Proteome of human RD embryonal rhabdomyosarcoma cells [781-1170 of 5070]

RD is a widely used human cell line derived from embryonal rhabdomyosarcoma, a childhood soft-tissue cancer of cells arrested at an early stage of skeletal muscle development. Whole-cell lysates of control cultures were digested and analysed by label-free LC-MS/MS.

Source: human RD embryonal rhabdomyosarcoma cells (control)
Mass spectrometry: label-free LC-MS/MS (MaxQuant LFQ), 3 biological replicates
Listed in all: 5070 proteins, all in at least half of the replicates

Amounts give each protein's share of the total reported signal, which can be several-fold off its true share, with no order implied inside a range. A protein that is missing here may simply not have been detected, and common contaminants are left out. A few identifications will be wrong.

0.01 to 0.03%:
gene_name	protein_name
ABCD3	ATP-binding cassette sub-family D member 3
ABCE1	ATP-binding cassette sub-family E member 1
ABHD10	Palmitoyl-protein thioesterase ABHD10, mitochondrial
ACAD9	Complex I assembly factor ACAD9, mitochondrial
ACAT2	Acetyl-CoA acetyltransferase, cytosolic
ACTL6A	Actin-like protein 6A
ACTR2	Actin-related protein 2
ADNP	Activity-dependent neuroprotector homeobox protein
AGPAT5	1-acyl-sn-glycerol-3-phosphate acyltransferase epsilon
AKR1A1	Aldo-keto reductase family 1 member A1
ALDH1L2	Mitochondrial 10-formyltetrahydrofolate dehydrogenase
ALDH9A1	4-trimethylaminobutyraldehyde dehydrogenase
ANP32B	Acidic leucine-rich nuclear phosphoprotein 32 family member B
AP2M1	AP-2 complex subunit mu
API5	Apoptosis inhibitor 5
APP	Amyloid-beta precursor protein
ARHGDIA	Rho GDP-dissociation inhibitor 1
ARHGEF2	Rho guanine nucleotide exchange factor 2
ARID1A	AT-rich interactive domain-containing protein 1A
ARPC1B	Actin-related protein 2/3 complex subunit 1B
ARPC2	Actin-related protein 2/3 complex subunit 2
ARPC3	Actin-related protein 2/3 complex subunit 3
ARPC4	Actin-related protein 2/3 complex subunit 4
ASNS	Asparagine synthetase [glutamine-hydrolyzing]
ASPH	Aspartyl/asparaginyl beta-hydroxylase
ATL3	Atlastin-3
ATP1B1	Sodium/potassium-transporting ATPase subunit beta-1
ATP1B3	Sodium/potassium-transporting ATPase subunit beta-3
ATP6V1B2	V-type proton ATPase subunit B, brain isoform
ATXN2L	Ataxin-2-like protein
BANF1	Barrier-to-autointegration factor
BCAT1	Branched-chain-amino-acid aminotransferase, cytosolic
BCCIP	BRCA2 and CDKN1A-interacting protein
BMS1	Ribosome biogenesis protein BMS1 homolog
CALD1	Caldesmon
CAMK2D	Calcium/calmodulin-dependent protein kinase type II subunit delta
CAPN2	Calpain-2 catalytic subunit
CAPZA1	F-actin-capping protein subunit alpha-1
CAV1	Caveolin-1
CAVIN1	Caveolae-associated protein 1
CBX3	Chromobox protein homolog 3
CBX5	Chromobox protein homolog 5
CCDC124	Coiled-coil domain-containing protein 124
CD59	CD59 glycoprotein
CDC37	Hsp90 co-chaperone Cdc37
CDC5L	Cell division cycle 5-like protein
CDH13	Cadherin-13
CDK1	Cyclin-dependent kinase 1
CDK6	Cyclin-dependent kinase 6
CDKN2A	Cyclin-dependent kinase inhibitor 2A
CEBPZ	CCAAT/enhancer-binding protein zeta
CHCHD2/CHCHD2P9	Coiled-coil-helix-coiled-coil-helix domain-containing protein 2
CHTOP	Chromatin target of PRMT1 protein
CKAP5	Cytoskeleton-associated protein 5
CLIP1	CAP-Gly domain-containing linker protein 1
CNP	2',3'-cyclic-nucleotide 3'-phosphodiesterase
CNTNAP1	Contactin-associated protein 1
COL5A2	Collagen alpha-2(V) chain
COX5B	Cytochrome c oxidase subunit 5B, mitochondrial
COX6B1	Cytochrome c oxidase subunit 6B1
CPSF1	Cleavage and polyadenylation specificity factor subunit 1
CPSF6	Cleavage and polyadenylation specificity factor subunit 6
CRABP2	Cellular retinoic acid-binding protein 2
CRYZ	Quinone oxidoreductase
CSRP1	Cysteine and glycine-rich protein 1
CSRP2	Cysteine and glycine-rich protein 2
CTBP2	C-terminal-binding protein 2
CTPS1	CTP synthase 1
CTSB	Cathepsin B
CUL3	Cullin-3
CXorf49	Uncharacterized protein CXorf49
CYB5B	Cytochrome b5 type B
CYFIP1	Cytoplasmic FMR1-interacting protein 1
CYP51A1	Lanosterol 14-alpha demethylase
DAD1	Dolichyl-diphosphooligosaccharide--protein glycosyltransferase subunit DAD1
DAP3	Small ribosomal subunit protein mS29
DARS2	Aspartate--tRNA ligase, mitochondrial
DAZAP1	DAZ-associated protein 1
DCTN1	Dynactin subunit 1
DCTN2	Dynactin subunit 2
DDX23	Probable ATP-dependent RNA helicase DDX23
DDX27	Probable ATP-dependent RNA helicase DDX27
DDX39A	ATP-dependent RNA helicase DDX39A
DDX46	Probable ATP-dependent RNA helicase DDX46
DDX47	Probable ATP-dependent RNA helicase DDX47
DDX54	ATP-dependent RNA helicase DDX54
DDX6	Probable ATP-dependent RNA helicase DDX6
DIABLO	Diablo IAP-binding mitochondrial protein
DKC1	H/ACA ribonucleoprotein complex subunit DKC1
DNAJA2	DnaJ homolog subfamily A member 2
DNAJB1	DnaJ homolog subfamily B member 1
DNAJC10	DnaJ homolog subfamily C member 10
DNM1L	Dynamin-1-like protein
DNM2	Dynamin-2
DSTN	Destrin
DTYMK	Thymidylate kinase
EBP	3-beta-hydroxysteroid-Delta(8),Delta(7)-isomerase
EIF3D	Eukaryotic translation initiation factor 3 subunit D
EIF3E	Eukaryotic translation initiation factor 3 subunit E
EIF3F	Eukaryotic translation initiation factor 3 subunit F
EIF3G	Eukaryotic translation initiation factor 3 subunit G
EIF3H	Eukaryotic translation initiation factor 3 subunit H
EIF4H	Eukaryotic translation initiation factor 4H
EIF5	Eukaryotic translation initiation factor 5
EIF6	Eukaryotic translation initiation factor 6
ELAC2	Zinc phosphodiesterase ELAC protein 2
ELOB	Elongin-B
ELOC	Elongin-C
EMC1	ER membrane protein complex subunit 1
EMD	Emerin
EML4	Echinoderm microtubule-associated protein-like 4
EPB41L2	Band 4.1-like protein 2
ESYT2	Extended synaptotagmin-2
FAM120A	Constitutive coactivator of PPAR-gamma-like protein 1
FAM3C	Protein FAM3C
FARSA	Phenylalanine--tRNA ligase alpha subunit
FASTKD2	FAST kinase domain-containing protein 2, mitochondrial
FAU	Ubiquitin-like FUBI-ribosomal protein eS30 fusion protein
FKBP3	Peptidyl-prolyl cis-trans isomerase FKBP3
FNDC3A	Fibronectin type-III domain-containing protein 3A
FTSJ3	pre-rRNA 2'-O-ribose RNA methyltransferase FTSJ3
FXR1	RNA-binding protein FXR1
G3BP2	Ras GTPase-activating protein-binding protein 2
GATAD2A	Transcriptional repressor p66-alpha
GBF1	Golgi-specific brefeldin A-resistance guanine nucleotide exchange factor 1
GFM1	Elongation factor G, mitochondrial
GFPT1	Glutamine--fructose-6-phosphate aminotransferase [isomerizing] 1
GLRX3	Glutaredoxin-3
GMPS	GMP synthase [glutamine-hydrolyzing]
GNAS	Guanine nucleotide-binding protein G(s) subunit alpha isoforms short
GNB2	Guanine nucleotide-binding protein G(I)/G(S)/G(T) subunit beta-2
GNG12	Guanine nucleotide-binding protein G(I)/G(S)/G(O) subunit gamma-12
GNL2	Nucleolar GTP-binding protein 2
GNS	N-acetylglucosamine-6-sulfatase
GORASP2	Golgi reassembly-stacking protein 2
GRSF1	G-rich sequence factor 1
GTF3C4	General transcription factor 3C polypeptide 4
H1-4	Histone H1.4
HACD3	Very-long-chain (3R)-3-hydroxyacyl-CoA dehydratase 3
HCCS	Holocytochrome c-type synthase
HDAC1	Histone deacetylase 1
HDGF	Hepatoma-derived growth factor
HEATR1	HEAT repeat-containing protein 1
HERC5	E3 ISG15--protein ligase HERC5
HK2	Hexokinase-2
HM13	Signal peptide peptidase
HMOX2	Heme oxygenase 2
HNRNPUL2	Heterogeneous nuclear ribonucleoprotein U-like protein 2
HSD17B12	Very-long-chain 3-oxoacyl-CoA reductase
HSDL2	Hydroxysteroid dehydrogenase-like protein 2
HSP90AB2P	Putative heat shock protein HSP 90-beta 2
IDH2	Isocitrate dehydrogenase [NADP], mitochondrial
IDH3B	Isocitrate dehydrogenase [NAD] subunit beta, mitochondrial
IFIT1	Antiviral innate immune response effector IFIT1
IFIT3	Interferon-induced protein with tetratricopeptide repeats 3
IGF2BP3	Insulin-like growth factor 2 mRNA-binding protein 3
IK	Protein Red
ILVBL	2-hydroxyacyl-CoA lyase 2
IPO4	Importin-4
ITGB1	Integrin beta-1
KDM1A	Lysine-specific histone demethylase 1A
KIF5B	Kinesin-1 heavy chain
KLHL41	Kelch-like protein 41
KPNA2	Importin subunit alpha-1
KPNA6	Importin subunit alpha-7
LAMP1	Lysosome-associated membrane glycoprotein 1
LBR	Delta(14)-sterol reductase LBR
LETM1	Mitochondrial proton/calcium exchanger protein
LGALS3	Galectin-3
LMAN2	Vesicular integral-membrane protein VIP36
LOXL3	Lysyl oxidase homolog 3
MAGOH	Protein mago nashi homolog
MAGT1	Dolichyl-diphosphooligosaccharide--protein glycosyltransferase subunit MAGT1
MAP1B	Microtubule-associated protein 1B
MAPK1	Mitogen-activated protein kinase 1
MARS1	Methionine--tRNA ligase, cytoplasmic
MBNL1	Muscleblind-like protein 1
MCCC2	Methylcrotonoyl-CoA carboxylase beta chain, mitochondrial
MCM4	DNA replication licensing factor MCM4
MCU	Calcium uniporter protein, mitochondrial
MDN1	Midasin
MIA3	Transport and Golgi organization protein 1 homolog
MKI67	Proliferation marker protein Ki-67
MPST	3-mercaptopyruvate sulfurtransferase
MRPL11	Large ribosomal subunit protein uL11m
MRPL13	Large ribosomal subunit protein uL13m
MRPL15	Large ribosomal subunit protein uL15m
MRPL3	Large ribosomal subunit protein uL3m
MRPL37	Large ribosomal subunit protein mL37
MRPL39	Large ribosomal subunit protein mL39
MRPL44	Large ribosomal subunit protein mL44
MRPL45	Large ribosomal subunit protein mL45
MRPS23	Small ribosomal subunit protein mS23
MRPS26	Small ribosomal subunit protein mS26
MRPS28	Small ribosomal subunit protein bS1m
MRPS7	Small ribosomal subunit protein uS7m
MSH2	DNA mismatch repair protein Msh2
MSH6	DNA mismatch repair protein Msh6
MTA2	Metastasis-associated protein MTA2
MYDGF	Myeloid-derived growth factor
MYL12A/MYL12B	Myosin regulatory light chain 12A
NAA15	N-alpha-acetyltransferase 15, NatA auxiliary subunit
NCBP1	Nuclear cap-binding protein subunit 1
NCLN	BOS complex subunit NCLN
NCOA5	Nuclear receptor coactivator 5
NDUFA13	NADH dehydrogenase [ubiquinone] 1 alpha subcomplex subunit 13
NDUFA8	NADH dehydrogenase [ubiquinone] 1 alpha subcomplex subunit 8
NDUFA9	NADH dehydrogenase [ubiquinone] 1 alpha subcomplex subunit 9, mitochondrial
NDUFB11	NADH dehydrogenase [ubiquinone] 1 beta subcomplex subunit 11, mitochondrial
NDUFS1	NADH-ubiquinone oxidoreductase 75 kDa subunit, mitochondrial
NDUFS2	NADH dehydrogenase [ubiquinone] iron-sulfur protein 2, mitochondrial
NDUFS3	NADH dehydrogenase [ubiquinone] iron-sulfur protein 3, mitochondrial
NIBAN2	Protein Niban 2
NOL10	Nucleolar protein 10
NOL6	Nucleolar protein 6
NQO1	NAD(P)H dehydrogenase [quinone] 1
NSA2	Ribosome biogenesis protein NSA2 homolog
NSF	Vesicle-fusing ATPase
NUDT21	Cleavage and polyadenylation specificity factor subunit 5
NUP107	Nuclear pore complex protein Nup107
NUP133	Nuclear pore complex protein Nup133
NUP153	Nuclear pore complex protein Nup153
NUP160	Nuclear pore complex protein Nup160
NUP214	Nuclear pore complex protein Nup214
NXF1	Nuclear RNA export factor 1
OXCT1	Succinyl-CoA:3-ketoacid coenzyme A transferase 1, mitochondrial
PAPSS1	Bifunctional 3'-phosphoadenosine 5'-phosphosulfate synthase 1
PBXIP1	Pre-B-cell leukemia transcription factor-interacting protein 1
PCK2	Phosphoenolpyruvate carboxykinase [GTP], mitochondrial
PCMT1	Protein-L-isoaspartate(D-aspartate) O-methyltransferase
PCYOX1	Prenylcysteine oxidase 1
PDCD6	Programmed cell death protein 6
PDCD6IP	Programmed cell death 6-interacting protein
PDHB	Pyruvate dehydrogenase E1 component subunit beta, mitochondrial
PDPR	Pyruvate dehydrogenase phosphatase regulatory subunit, mitochondrial
PFDN2	Prefoldin subunit 2
PFKP	ATP-dependent 6-phosphofructokinase, platelet type
PHF5A	PHD finger-like domain-containing protein 5A
PLS3	Plastin-3
PNN	Pinin
POGLUT3	Protein O-glucosyltransferase 3
POGZ	Pogo transposable element with ZNF domain
POLDIP3	Polymerase delta-interacting protein 3
POLR2A	DNA-directed RNA polymerase II subunit RPB1
POLR2B	DNA-directed RNA polymerase II subunit RPB2
PPA1	Inorganic pyrophosphatase
PPM1G	Protein phosphatase 1G
PPP1R12A	Protein phosphatase 1 regulatory subunit 12A
PPP2CB	Serine/threonine-protein phosphatase 2A catalytic subunit beta isoform
PPT1	Palmitoyl-protein thioesterase 1
PRDX2	Peroxiredoxin-2
PRPF31	U4/U6 small nuclear ribonucleoprotein Prp31
PRPF4	U4/U6 small nuclear ribonucleoprotein Prp4
PRPF40A	Pre-mRNA-processing factor 40 homolog A
PSMA4	Proteasome subunit alpha type-4
PSMA5	Proteasome subunit alpha type-5
PSMA7	Proteasome subunit alpha type-7
PSMB3	Proteasome subunit beta type-3
PSMB5	Proteasome subunit beta type-5
PSMC1	26S proteasome regulatory subunit 4
PSMC3	26S proteasome regulatory subunit 6A
PSMC5	26S proteasome regulatory subunit 8
PSMD12	26S proteasome non-ATPase regulatory subunit 12
PSMD13	26S proteasome non-ATPase regulatory subunit 13
PSMD3	26S proteasome non-ATPase regulatory subunit 3
PSMD5	26S proteasome non-ATPase regulatory subunit 5
PTMA	Prothymosin alpha
PUF60	Poly(U)-binding-splicing factor PUF60
PYGL	Glycogen phosphorylase, liver form
QSOX2	Sulfhydryl oxidase 2
RAE1	mRNA export factor RAE1
RBBP4	Histone-binding protein RBBP4
RBM25	RNA-binding protein 25
RBM28	RNA-binding protein 28
RBM3	RNA-binding protein 3
RBM39	RNA-binding protein 39
RBM4	RNA-binding protein 4
RCN3	Reticulocalbin-3
RDH11	Retinol dehydrogenase 11
RDX	Radixin
REEP5	Receptor expression-enhancing protein 5
RNPS1	RNA-binding protein with serine-rich domain 1
RPF2	Ribosome production factor 2 homolog
RPL39P5/RPL39	Putative ribosomal protein eL39-like 5
RPLP1	Large ribosomal subunit protein P1
RPRD1B	Regulation of nuclear pre-mRNA domain-containing protein 1B
RRP1B	Ribosomal RNA processing protein 1 homolog B
RTN3	Reticulon-3
RTRAF	RNA transcription, translation and transport factor protein
SACM1L	Phosphatidylinositol-3-phosphatase SAC1
SAE1	SUMO-activating enzyme subunit 1
SAFB2	Scaffold attachment factor B2
SARS1	Serine--tRNA ligase, cytoplasmic
SARS2	Serine--tRNA ligase, mitochondrial
SART3	Spliceosome associated factor 3, U4/U6 recycling protein
SCARB1	Scavenger receptor class B member 1
SCCPDH	Saccharopine dehydrogenase-like oxidoreductase
SCRN1	Secernin-1
SEC11A	Signal peptidase complex catalytic subunit SEC11A
SEC23A	Protein transport protein Sec23A
SEC31A	Protein transport protein Sec31A
SEC61B	Protein transport protein Sec61 subunit beta
SEC63	Translocation protein SEC63 homolog
SF3B6	Splicing factor 3B subunit 6
SGTA	Small glutamine-rich tetratricopeptide repeat-containing protein alpha
SH3GL1	Endophilin-A2
SKP1	S-phase kinase-associated protein 1
SLC12A2	Solute carrier family 12 member 2
SLC25A1	Tricarboxylate transport protein, mitochondrial
SMARCA1	SWI/SNF-related matrix-associated actin-dependent regulator of chromatin subfamily A member 1
SMARCC2	SWI/SNF complex subunit SMARCC2
SMC2	Structural maintenance of chromosomes protein 2
SMCHD1	Structural maintenance of chromosomes flexible hinge domain-containing protein 1
SNRPA	U1 small nuclear ribonucleoprotein A
SNRPB2	U2 small nuclear ribonucleoprotein B''
SNRPD1	Small nuclear ribonucleoprotein Sm D1
SNRPE	Small nuclear ribonucleoprotein E
SNRPF	Small nuclear ribonucleoprotein F
SNW1	SNW domain-containing protein 1
SON	Protein SON
SPCS3	Signal peptidase complex subunit 3
SPTLC1	Serine palmitoyltransferase 1
SRI	Sorcin
SRM	Spermidine synthase
SRPRB	Signal recognition particle receptor subunit beta
SRSF9	Serine/arginine-rich splicing factor 9
STAT1	Signal transducer and activator of transcription 1-alpha/beta
STMN2	Stathmin-2
STOM	Stomatin
STT3B	Dolichyl-diphosphooligosaccharide--protein glycosyltransferase subunit STT3B
SUB1	Activated RNA polymerase II transcriptional coactivator p15
SUCLA2	Succinate--CoA ligase [ADP-forming] subunit beta, mitochondrial
SUCLG2	Succinate--CoA ligase [GDP-forming] subunit beta, mitochondrial
SUMO1	Small ubiquitin-related modifier 1
SUMO2	Small ubiquitin-related modifier 2
SUN1	SUN domain-containing protein 1
TBCB	Tubulin-folding cofactor B
TBL2	Transducin beta-like protein 2
TBRG4	FAST kinase domain-containing protein 4
TCERG1	Transcription elongation regulator 1
TECR	Very-long-chain enoyl-CoA reductase
TEX10	Testis-expressed protein 10
THOC2	THO complex subunit 2
TIA1	Cytotoxic granule associated RNA binding protein TIA1
TICAM2/TMED7	TIR domain-containing adapter molecule 2
TIMM13	Mitochondrial import inner membrane translocase subunit Tim13
TLL2	Tolloid-like protein 2
TM9SF3	Transmembrane 9 superfamily member 3
TM9SF4	Transmembrane 9 superfamily member 4
TMCO1	Calcium load-activated calcium channel
TMED2	Transmembrane emp24 domain-containing protein 2
TMED9	Transmembrane emp24 domain-containing protein 9
TMEM33	Transmembrane protein 33
TMEM63A	Mechanosensitive cation channel TMEM63A
TNC	Tenascin
TOMM22	Mitochondrial import receptor subunit TOM22 homolog
TOMM5	Mitochondrial import receptor subunit TOM5 homolog
TOMM6	Mitochondrial import receptor subunit TOM6 homolog
TP53BP1	TP53-binding protein 1
TRIM72	Tripartite motif-containing protein 72
TRIP12	E3 ubiquitin-protein ligase TRIP12
TRMT10C	tRNA methyltransferase 10 homolog C
TSPYL5	Testis-specific Y-encoded-like protein 5
TTYH3	Protein tweety homolog 3
TUBB2B	Tubulin beta-2B chain
TXNDC12	Thioredoxin domain-containing protein 12
TXNRD1	Thioredoxin reductase 1, cytoplasmic
U2SURP	U2 snRNP-associated SURP motif-containing protein
UBA2	SUMO-activating enzyme subunit 2
UBAP2L	Ubiquitin-associated protein 2-like
UBE2N/UBE2NL	Ubiquitin-conjugating enzyme E2 N
UBE2V1	Ubiquitin-conjugating enzyme E2 variant 1
UBXN8	UBX domain-containing protein 8
UPF1	Regulator of nonsense transcripts 1
UQCRB	Cytochrome b-c1 complex subunit 7
UQCRFS1/UQCRFS1P1	Cytochrome b-c1 complex subunit Rieske, mitochondrial
UQCRH	Cytochrome b-c1 complex subunit 6, mitochondrial
USP14	Ubiquitin carboxyl-terminal hydrolase 14
USP5	Ubiquitin carboxyl-terminal hydrolase 5
VAT1	Synaptic vesicle membrane protein VAT-1 homolog
WDR18	WD repeat-containing protein 18
WDR43	WD repeat-containing protein 43
XPNPEP1	Xaa-Pro aminopeptidase 1
XPO7	Exportin-7
YLPM1	YLP motif-containing protein 1
YWHAB	14-3-3 protein beta/alpha
YWHAH	14-3-3 protein eta
ZC3HAV1	Zinc finger CCCH-type antiviral protein 1
ZFR	Zinc finger RNA-binding protein
ZYX	Zyxin